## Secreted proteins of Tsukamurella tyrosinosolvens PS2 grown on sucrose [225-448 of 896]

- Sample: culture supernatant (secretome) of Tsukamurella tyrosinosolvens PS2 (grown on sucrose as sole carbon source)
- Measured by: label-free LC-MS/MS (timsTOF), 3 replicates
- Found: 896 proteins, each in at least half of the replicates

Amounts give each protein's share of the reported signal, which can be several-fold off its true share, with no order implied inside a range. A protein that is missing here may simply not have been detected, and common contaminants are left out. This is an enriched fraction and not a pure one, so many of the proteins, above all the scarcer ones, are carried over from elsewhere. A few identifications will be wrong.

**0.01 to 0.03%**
- WP_068520412.1 WP_068520412.1 argininosuccinate synthase
- WP_068520484.1 WP_068520484.1 excinuclease ABC subunit UvrA
- WP_068520541.1 WP_068520541.1 30S ribosomal protein S1
- WP_068520628.1 WP_068520628.1 branched-chain amino acid ABC transporter substrate-binding protein
- WP_068520656.1 WP_068520656.1 response regulator
- WP_068520742.1 WP_068520742.1 transketolase
- WP_068520744.1 WP_068520744.1 transaldolase
- WP_068520750.1 WP_068520750.1 VOC family protein
- WP_068520769.1 WP_068520769.1 triose-phosphate isomerase
- WP_068520772.1 WP_068520772.1 phosphoglycerate kinase
- WP_068520835.1 WP_068520835.1 alpha/beta hydrolase
- WP_068520850.1 WP_068520850.1 methionine adenosyltransferase
- WP_068520971.1 WP_068520971.1 hypothetical protein
- WP_068521021.1 WP_068521021.1 long-chain fatty acid--CoA ligase
- WP_068521074.1 WP_068521074.1 nicotinate-nucleotide--dimethylbenzimidazole phosphoribosyltransferase
- WP_068521082.1 WP_068521082.1 branched-chain amino acid aminotransferase
- WP_068521092.12-oxoglutaratedehydrogenas WP_068521092.1 2-oxoglutarate dehydrogenase, E2 component, dihydrolipoamide succinyltransferase
- WP_068521158.1 WP_068521158.1 FKBP-type peptidyl-prolyl cis-trans isomerase
- WP_068521164.1 WP_068521164.1 prolyl aminopeptidase
- WP_068521256.1 WP_068521256.1 lipoprotein LpqH
- WP_068521302.1 WP_068521302.1 nitrite/sulfite reductase
- WP_068521662.1 WP_068521662.1 catalase
- WP_068521664.1 WP_068521664.1 electron transfer flavoprotein subunit alpha/FixB family protein
- WP_068521666.1 WP_068521666.1 electron transfer flavoprotein subunit beta/FixA family protein
- WP_068521708.1 WP_068521708.1 hypothetical protein
- WP_068521715.1 WP_068521715.1 class 1b ribonucleoside-diphosphate reductase subunit beta
- WP_068521717.1 WP_068521717.1 maleylpyruvate isomerase family mycothiol-dependent enzyme
- WP_068521759.1 WP_068521759.1 PAS and ANTAR domain-containing protein
- WP_068521835.1 WP_068521835.1 MCE family protein
- WP_068521878.1 WP_068521878.1 hypothetical protein
- WP_068522052.1 WP_068522052.1 MULTISPECIES: mycoredoxin
- WP_068522205.1 WP_068522205.1 ribosome-associated translation inhibitor RaiA
- WP_068522210.1 WP_068522210.1 MtrAB system accessory lipoprotein LpqB
- WP_068522303.1 WP_068522303.1 sulfurtransferase
- WP_068522357.1 WP_068522357.1 class II fructose-bisphosphate aldolase
- WP_068522532.1 WP_068522532.1 chaperonin GroEL
- WP_068522542.1 WP_068522542.1 alpha/beta hydrolase
- WP_068522635.1 WP_068522635.1 50S ribosomal protein L17
- WP_068522636.1 WP_068522636.1 MULTISPECIES: DNA-directed RNA polymerase subunit alpha
- WP_068522642.1 WP_068522642.1 bifunctional o-acetylhomoserine/o-acetylserine sulfhydrylase
- WP_068522655.1 WP_068522655.1 hypothetical protein
- WP_068522668.1 WP_068522668.1 MULTISPECIES: 30S ribosomal protein S3
- WP_068522671.1 WP_068522671.1 MULTISPECIES: 50S ribosomal protein L2
- WP_068522674.1 WP_068522674.1 MULTISPECIES: 50S ribosomal protein L3
- WP_068522675.1 WP_068522675.1 alpha/beta fold hydrolase
- WP_068522699.1 WP_068522699.1 DUF1269 domain-containing protein
- WP_068522710.1 WP_068522710.1 LppP/LprE family lipoprotein
- WP_068522736.1 WP_068522736.1 sulfurtransferase
- WP_068522747.1 WP_068522747.1 substrate-binding domain-containing protein
- WP_068522824.1 WP_068522824.1 HIT family protein
- WP_068522848.1 WP_068522848.1 LmeA family phospholipid-binding protein
- WP_068522879.1 WP_068522879.1 isochorismatase family protein
- WP_068522881.1 WP_068522881.1 SDR family oxidoreductase
- WP_068522927.1 WP_068522927.1 bifunctional hydroxymethylpyrimidine kinase/phosphomethylpyrimidine kinase
- WP_068523071.1 WP_068523071.1 serine/threonine-protein kinase
- WP_068523121.1 WP_068523121.1 MULTISPECIES: Crp/Fnr family transcriptional regulator
- WP_068523123.1 WP_068523123.1 RidA family protein
- WP_068523157.1 WP_068523157.1 gamma-glutamyltransferase
- WP_068523374.1 WP_068523374.1 cutinase family protein
- WP_068523378.1 WP_068523378.1 polyketide synthase Pks13
- WP_068523391.1 WP_068523391.1 putative PEP-binding protein
- WP_068523505.1 WP_068523505.1 DUF3068 domain-containing protein
- WP_068523509.1 WP_068523509.1 hypothetical protein
- WP_068523517.1 WP_068523517.1 hypothetical protein
- WP_068523537.1 WP_068523537.1 hypothetical protein
- WP_068523563.1 WP_068523563.1 nucleotide exchange factor GrpE
- WP_068523569.1 WP_068523569.1 ATP-dependent chaperone ClpB
- WP_068523591.1 WP_068523591.1 class II fructose-bisphosphate aldolase
- WP_068523594.1 WP_068523594.1 hypothetical protein
- WP_068523640.1 WP_068523640.1 hypothetical protein
- WP_068523644.1 WP_068523644.1 D-alanyl-D-alanine carboxypeptidase/D-alanyl-D-alanine-endopeptidase
- WP_068523765.1 WP_068523765.1 SRPBCC domain-containing protein
- WP_068523798.1 WP_068523798.1 GNAT family N-acetyltransferase
- WP_068523854.1 WP_068523854.1 MetQ/NlpA family ABC transporter substrate-binding protein
- WP_068523869.1 WP_068523869.1 glutamate-1-semialdehyde 2,1-aminomutase
- WP_068523871.1 WP_068523871.1 histidine phosphatase family protein
- WP_068523873.1 WP_068523873.1 TlpA disulfide reductase family protein
- WP_068523955.1 WP_068523955.1 50S ribosomal protein L1
- WP_068523967.1 WP_068523967.1 50S ribosomal protein L10
- WP_068523969.1 WP_068523969.1 50S ribosomal protein L7/L12
- WP_068523974.1 WP_068523974.1 DNA-directed RNA polymerase subunit beta
- WP_068524110.1 WP_068524110.1 MogA/MoaB family molybdenum cofactor biosynthesis protein
- WP_068524113.1 WP_068524113.1 hypothetical protein
- WP_068524149.1 WP_068524149.1 FKBP-type peptidyl-prolyl cis-trans isomerase
- WP_068524162.1 WP_068524162.1 VWA domain-containing protein
- WP_068524181.1 WP_068524181.1 NAD-dependent succinate-semialdehyde dehydrogenase
- WP_068524205.1 WP_068524205.1 hypothetical protein
- WP_068524208.1 WP_068524208.1 MULTISPECIES: ADP-forming succinate--CoA ligase subunit beta
- WP_068524257.1 WP_068524257.1 NAD(P)H-binding protein
- WP_068524281.1 WP_068524281.1 hypothetical protein
- WP_068524295.1 WP_068524295.1 50S ribosomal protein L25/general stress protein Ctc
- WP_068524394.1 WP_068524394.1 phosphopyruvate hydratase
- WP_068524424.1 WP_068524424.1 ABC transporter substrate-binding protein
- WP_068524429.1 WP_068524429.1 hypothetical protein
- WP_068524439.1 WP_068524439.1 serine/threonine-protein kinase
- WP_068524442.1 WP_068524442.1 class II fumarate hydratase
- WP_068524503.1 WP_068524503.1 FAD-dependent oxidoreductase
- WP_068524535.1 WP_068524535.1 thiamine ABC transporter substrate-binding protein
- WP_068524570.12 WP_068524570.1 2,3,4,5-tetrahydropyridine-2,6-dicarboxylate N-succinyltransferase
- WP_068524584.1 WP_068524584.1 alpha/beta fold hydrolase
- WP_068524614.1 WP_068524614.1 glycine betaine ABC transporter substrate-binding protein
- WP_068524645.1 WP_068524645.1 hypothetical protein
- WP_068524650.1 WP_068524650.1 MlaD family protein
- WP_068524660.1 WP_068524660.1 F0F1 ATP synthase subunit beta
- WP_068524678.1 WP_068524678.1 MULTISPECIES: universal stress protein
- WP_068524789.1 WP_068524789.1 trigger factor
- WP_068524854.1 WP_068524854.1 universal stress protein
- WP_068524863.1 WP_068524863.1 LLM class flavin-dependent oxidoreductase
- WP_068525016.1 WP_068525016.1 PspA/IM30 family protein
- WP_068525076.1 WP_068525076.1 acetyl-CoA C-acetyltransferase
- WP_068525102.1 WP_068525102.1 dUTP diphosphatase
- WP_068525109.1 WP_068525109.1 uroporphyrinogen decarboxylase
- WP_068525174.1 WP_068525174.1 serine/threonine-protein kinase
- WP_068525235.1 WP_068525235.1 peptidylprolyl isomerase
- WP_068525263.1 WP_068525263.1 neutral zinc metallopeptidase
- WP_068525265.1 WP_068525265.1 aspartate--tRNA ligase
- WP_068525300.1 WP_068525300.1 ABC transporter substrate-binding protein
- WP_068525493.1 WP_068525493.1 NADH-dependent enoyl-ACP reductase InhA
- WP_068525562.1 WP_068525562.1 hypothetical protein
- WP_068525605.1 WP_068525605.1 hypothetical protein
- WP_068525677.1 WP_068525677.1 NAD(P)/FAD-dependent oxidoreductase
- WP_068525764.1 WP_068525764.1 exodeoxyribonuclease V subunit alpha
- WP_068525767.1 WP_068525767.1 SRPBCC family protein
- WP_068525802.1 WP_068525802.1 MULTISPECIES: FHA domain-containing protein
- WP_068525915.1 WP_068525915.1 DUF1330 domain-containing protein
- WP_068525962.1 WP_068525962.1 penicillin-binding transpeptidase domain-containing protein
- WP_068525967.1 WP_068525967.1 MULTISPECIES: ferritin
- WP_068525982.12-isopropylmalatesynthase[ WP_068525982.1 2-isopropylmalate synthase
- WP_068526019.1 WP_068526019.1 esterase-like activity of phytase family protein
- WP_068526022.1 WP_068526022.1 DinB family protein
- WP_068526037.1 WP_068526037.1 MULTISPECIES: aldehyde dehydrogenase family protein
- WP_068526081.1 WP_068526081.1 MspA family porin
- WP_068526114.1 WP_068526114.1 TIGR03767 family metallophosphoesterase
- WP_068526120.1 WP_068526120.1 hypothetical protein
- WP_068526175.1 WP_068526175.1 MULTISPECIES: 50S ribosomal protein L9
- WP_068526177.1 WP_068526177.1 single-stranded DNA-binding protein
- WP_068526234.1 WP_068526234.1 ABC transporter substrate-binding protein
- WP_068526372.1 WP_068526372.1 carboxyl transferase domain-containing protein
- WP_068526377.1 WP_068526377.1 Ig-like domain-containing protein
- WP_068526446.1 WP_068526446.1 NAD-glutamate dehydrogenase domain-containing protein
- WP_068526466.1 WP_068526466.1 hypothetical protein
- WP_068526515.1 WP_068526515.1 penicillin-binding protein 2
- WP_068526571.14-aminobutyrate--2-oxoglut WP_068526571.1 4-aminobutyrate--2-oxoglutarate transaminase
- WP_068626426.1 WP_068626426.1 serine hydrolase
- WP_068627087.1 WP_068627087.1 siderophore-interacting protein
- WP_082791154.1 WP_082791154.1 penicillin-binding protein 2
- WP_082791314.1 WP_082791314.1 ABC transporter family substrate-binding protein
- WP_082791320.1 WP_082791320.1 MlaD family protein
- WP_082809245.1 WP_082809245.1 preprotein translocase subunit SecA
- WP_082809252.1 WP_082809252.1 pyruvate kinase
- WP_082809301.1 WP_082809301.1 ferritin-like fold-containing protein
- WP_082809314.1 WP_082809314.1 ABC transporter substrate-binding protein
- WP_082809503.1 WP_082809503.1 DUF732 domain-containing protein
- WP_082809569.1 WP_082809569.1 MULTISPECIES: pyridoxamine 5-phosphate oxidase family protein
- WP_102102981.1 WP_102102981.1 ABC transporter substrate-binding protein
- WP_139286026.1 WP_139286026.1 hypothetical protein
- WP_139286268.1 WP_139286268.1 hypothetical protein
- WP_139286278.1 WP_139286278.1 thioredoxin domain-containing protein
- WP_139286279.1 WP_139286279.1 S16 family serine protease
- WP_141660895.1 WP_141660895.1 hypothetical protein
- WP_141660896.1 WP_141660896.1 hypothetical protein
- WP_141661051.1 WP_141661051.1 hypothetical protein
- WP_141661089.1 WP_141661089.1 serine/threonine-protein kinase
- WP_141661103.1 WP_141661103.1 hypothetical protein
- WP_141661113.1 WP_141661113.1 hypothetical protein
- WP_156508264.1 WP_156508264.1 serine/threonine-protein kinase, partial
- WP_176705576.1 WP_176705576.1 DUF5995 family protein
- WP_176705593.1 WP_176705593.1 ABC transporter substrate-binding protein
- WP_224644928.1 WP_224644928.1 MULTISPECIES: helix-turn-helix domain-containing protein
- WP_225535625.1 WP_225535625.1 MspA family porin
- WP_225535831.1 WP_225535831.1 DNA polymerase I
- WP_225535971.1 WP_225535971.1 lipase family protein

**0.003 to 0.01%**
- WP_019201635.1 WP_019201635.1 MULTISPECIES: Ig-like domain-containing protein
- WP_068520419.1 WP_068520419.1 ornithine carbamoyltransferase
- WP_068521213.1 WP_068521213.1 pyridoxamine 5-phosphate oxidase family protein
- WP_068521432.1 WP_068521432.1 HU family DNA-binding protein
- WP_068521470.1 WP_068521470.1 deoxyribose-phosphate aldolase
- WP_068521676.1 WP_068521676.1 PQQ-binding-like beta-propeller repeat protein
- WP_068521680.1 WP_068521680.1 type I methionyl aminopeptidase
- WP_068521698.1 WP_068521698.1 enoyl-CoA hydratase-related protein
- WP_068521907.1 WP_068521907.1 NUDIX domain-containing protein
- WP_068522088.1 WP_068522088.1 nitroreductase/quinone reductase family protein
- WP_068522307.1 WP_068522307.1 acetyl/propionyl/methylcrotonyl-CoA carboxylase subunit alpha
- WP_068522315.1 WP_068522315.1 NAD(P)H-dependent oxidoreductase
- WP_068522647.1 WP_068522647.1 50S ribosomal protein L15
- WP_068522669.1 WP_068522669.1 MULTISPECIES: 50S ribosomal protein L22
- WP_068522696.1 WP_068522696.1 hypothetical protein
- WP_068523107.1 WP_068523107.1 acetate--CoA ligase
- WP_068523261.1 WP_068523261.1 enoyl-CoA hydratase/isomerase family protein
- WP_068523301.1 WP_068523301.1 GNAT family N-acetyltransferase
- WP_068523330.1 WP_068523330.1 SDR family NAD(P)-dependent oxidoreductase
- WP_068523373.1 WP_068523373.1 cutinase family protein
- WP_068523531.1 WP_068523531.1 aspartate aminotransferase family protein
- WP_068523704.1 WP_068523704.1 carbonic anhydrase
- WP_068523951.1 WP_068523951.1 MULTISPECIES: (3R)-hydroxyacyl-ACP dehydratase subunit HadB
- WP_068523953.1 WP_068523953.1 transcription termination/antitermination protein NusG
- WP_068524180.1 WP_068524180.1 glucose-6-phosphate isomerase
- WP_068524307.1 WP_068524307.1 ribose-phosphate diphosphokinase
- WP_068524329.1 WP_068524329.1 hypothetical protein
- WP_068524334.1 WP_068524334.1 hypothetical protein
- WP_068524638.1 WP_068524638.1 threonine synthase
- WP_068524879.1 WP_068524879.1 MULTISPECIES: P-II family nitrogen regulator
- WP_068524957.1 WP_068524957.1 ferritin-like domain-containing protein
- WP_068524963.1 WP_068524963.1 30S ribosome-binding factor RbfA
- WP_068525020.1 WP_068525020.1 indolepyruvate ferredoxin oxidoreductase family protein
- WP_068525026.1 WP_068525026.1 transporter substrate-binding domain-containing protein
- WP_068525396.1 WP_068525396.1 bifunctional allantoicase/(S)-ureidoglycine aminohydrolase
- WP_068525672.1 WP_068525672.1 MULTISPECIES: RNA polymerase-binding protein RbpA
- WP_068526007.1 WP_068526007.1 SRPBCC family protein
- WP_068526123.1 WP_068526123.1 arabinosyltransferase domain-containing protein
- WP_068526206.1 WP_068526206.1 hypothetical protein
- WP_068526248.1 WP_068526248.1 thioredoxin-disulfide reductase
- WP_068526258.1 WP_068526258.1 DNA polymerase III subunit beta
- WP_068526364.1 WP_068526364.1 hypothetical protein
- WP_068526403.1 WP_068526403.1 cytochrome c biogenesis protein CcdA
- WP_068627039.1 WP_068627039.1 hypothetical protein
- WP_082791542.1 WP_082791542.1 long-chain fatty acid--CoA ligase
- WP_082809406.1 WP_082809406.1 tyrosine-protein phosphatase
- WP_141661116.1 WP_141661116.1 aldo/keto reductase
- WP_141661144.1 WP_141661144.1 hypothetical protein
- WP_225535521.1 WP_225535521.1 penicillin-binding transpeptidase domain-containing protein
- WP_225535817.1 WP_225535817.1 pyruvate dehydrogenase (acetyl-transferring), homodimeric type
- WP_255304313.1 WP_255304313.1 Dyp-type peroxidase
- WP_326481115.1 WP_326481115.1 ketol-acid reductoisomerase